# Free fatty acids, acylcarnitines and lysophospholipids in liver of weanling male mice from chow-fed dams

Livers were taken from male mouse pups at weaning, three to four weeks old, whose mothers ate standard chow through pregnancy and lactation. Lipids were extracted and measured by untargeted reversed-phase liquid chromatography–mass spectrometry. This group serves as the reference for offspring of dams fed a Western-style diet.

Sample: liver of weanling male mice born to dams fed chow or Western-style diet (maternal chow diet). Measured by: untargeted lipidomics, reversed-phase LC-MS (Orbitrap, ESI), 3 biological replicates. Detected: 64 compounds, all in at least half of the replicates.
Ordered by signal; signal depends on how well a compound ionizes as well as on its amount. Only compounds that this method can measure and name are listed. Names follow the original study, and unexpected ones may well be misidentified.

1. CAR 2:0
2. Palmitic acid
3. Linoleic acid
4. LPC 16:0
5. Glycerol 3-phosphate
6. CAR 3:0
7. FA 18:1
8. Acetylcholine
9. Pelargonic acid
10. CAR 5:0
11. CAR 4:0
12. CAR 4:0;OH
13. Docosahexaenoic acid
14. CAR 6:0
15. Myristic acid
16. Capric acid
17. Stearic acid
18. Taurochenodeoxycholic acid
19. FA 18:3
20. LPC 18:1
21. Cholesterol sulfate
22. Lauric acid
23. Glycerophosphoethanolamine
24. Taurocholic acid
25. CAR 5:0;OH
26. FA 16:1
27. EPA
28. Phosphoethanolamine
29. CAR 8:0
30. Caprylic acid
31. Dihomo-gamma-linolenic acid
32. Docosapentaenoic acid
33. LPE 18:0
34. Trihydroxyoctadecenoic acid
35. LPE 20:4
36. Palmitoylethanolamide
37. CAR 8:1
38. Heptanoic acid
39. Dihydroxyoctadecanoic acid
40. CAR 10:0
41. CAR 10:1
42. LPE 16:0
43. N-(11Z-Eicosenoyl) ethanolamine
44. alpha-Tocopheronolactone
45. LPC 15:0
46. Caproic acid
47. Dodecanedioic acid
48. Docosatetraenoyl ethanolamide
49. LPC 20:4
50. 13-HODE
51. CAR 5:1
52. LPE 18:1
53. FA 14:1
54. Dihydroxyhexadecanoic acid
55. Eicosadienoyl ethanolamide
56. Deoxycholic acid
57. 2,3-Dinor-8-iso-prostaglandin F2alpha
58. Sphingosine
59. LPE O-16:1
60. Epoxyoctadecanoic acid
61. Hydroxydodecanedioic acid
62. Sulfoglycolithocholic acid
63. CAR 18:2
64. CAR 12:1

Acetylcarnitine leads the list, followed by palmitic and linoleic acids, and other short-chain acylcarnitines such as CAR 3:0, 4:0 and 5:0 sit near the top. The annotated panel covers free fatty acids, acylcarnitines, lysophospholipids, bile acids and a few oxylipins, but no triglycerides or intact diacyl phospholipids.